**Adenylosuccinate synthetase, chloroplastic (LOC100792329), Glycine max**

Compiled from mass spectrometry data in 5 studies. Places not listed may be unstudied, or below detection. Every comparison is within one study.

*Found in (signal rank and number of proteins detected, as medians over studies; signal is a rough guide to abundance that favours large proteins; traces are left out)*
  alternative protein food | #860 of 4300 (1 study)
  radicle | #950 of 3100 (1 study)
  leaf | #2500 of 4500 (2 studies, 810 to 4200)
  root | #2900 of 5500 (1 study)